**Arabidopsis thaliana PNP2 (Polyribonucleotide nucleotidyltransferase 2, mitochondrial)**

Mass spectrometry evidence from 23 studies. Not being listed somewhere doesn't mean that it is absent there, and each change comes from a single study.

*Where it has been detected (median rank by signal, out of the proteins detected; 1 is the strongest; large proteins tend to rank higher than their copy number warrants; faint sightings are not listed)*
* embryo: no. 910 of 1900 (1 study)
* cell suspension culture: no. 1600 of 4800 (1 study)
* cultured cells: no. 1700 of 3500 (3 studies, 1500 to 3300)
* mature pollen: no. 1900 of 3700 (1 study)
* seedling: no. 3200 of 6000 (6 studies, 1400 to 4400)
* root: no. 3400 of 6600 (5 studies, 2800 to 3700)
* seed: no. 4200 of 7800 (1 study)

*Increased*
* ciaf1-1 mutant vs wild type Col-0 [leaves of mature rosette of Arabidopsis thaliana]: 1.5× (n=2)
* imbibed (48 h) vs after-ripened seeds, monosomal fraction [seeds of Arabidopsis thaliana accession Cvi-0]: 2.7× (n=3)
* 150 mM NaCl for 2 days vs untreated, in Col-0 [seedlings of Arabidopsis thaliana Col-0]: quantified only in Col-0 salt (n=3)
* lon1-1 mutant vs wild type Col-0 [8-day-old dark-grown seedlings of Arabidopsis thaliana]: 2.3× (n=3)
* nitrogen starvation vs control with nitrogen [Arabidopsis thaliana Col-0 plants]: 2.6× (n=4)

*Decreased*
* carbon starvation vs control with carbon [Arabidopsis thaliana Col-0 plants]: 2.7× (n=4)

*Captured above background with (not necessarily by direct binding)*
* mtIF3-HA pull-down vs wild-type control pull-down [anti-HA pull-downs from mitochondria purified from Arabidopsis thaliana]: quantified only in mtIF3-HA (n=2)